== ETFDH, Electron transfer flavoprotein-ubiquinone oxidoreductase in Felis catus ==

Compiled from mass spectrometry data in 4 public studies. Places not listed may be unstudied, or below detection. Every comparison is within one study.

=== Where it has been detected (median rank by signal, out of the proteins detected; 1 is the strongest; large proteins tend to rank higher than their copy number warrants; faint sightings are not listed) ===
- renal cortex; no. 230 of 2600 (1 study)
- renal medulla; no. 270 of 2400 (1 study)
- heart; no. 140 of 530 (1 study)
- skeletal muscle; no. 390 of 2100 (1 study)
- oocytes; no. 1300 of 3200 (1 study)